## ACSF2 – Uncharacterized protein in Gallus gallus

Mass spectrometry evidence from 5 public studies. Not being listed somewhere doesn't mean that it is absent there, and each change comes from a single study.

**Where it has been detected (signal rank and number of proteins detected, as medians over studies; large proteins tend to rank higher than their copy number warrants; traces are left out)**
* bursa of Fabricius (Gallus gallus with Reticuloendotheliosis virus) — #930 of 5600 (1 study)
* liver — #1200 of 5300 (1 study)
* midbrain — #1500 of 5800 (1 study)
* chondrogenic micromass culture — #2600 of 5900 (1 study)

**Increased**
* day 6 vs day 1 of chondrogenic culture — chondrogenic micromass cultures from chicken embryonic limb bud chondroprogenitor cells — 1.7× (n=3)

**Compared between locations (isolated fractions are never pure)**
* migrasomes (trypsin) vs cell body — Gallus gallus embryo cells — 2.2× higher (n=2)